cysK1 (O-acetylserine sulfhydrylase) in Mycobacterium tuberculosis

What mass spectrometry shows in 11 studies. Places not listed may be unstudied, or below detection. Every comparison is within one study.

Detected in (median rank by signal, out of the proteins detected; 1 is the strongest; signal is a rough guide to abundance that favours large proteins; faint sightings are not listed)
- cultured cells — #520 of 2100 (10 studies, middle half 370 to 710)

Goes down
- Mycobacterium tuberculosis H37Rv cultures in Sauton's medium | zinc-limited vs zinc-replete medium | 2.6-fold (n=3)
- culture filtrate of Mycobacterium tuberculosis clinical isolate S169 cultures | acid stress pH 4.5 vs pH 6.5 | quantified only in pH 6.5 (n=3)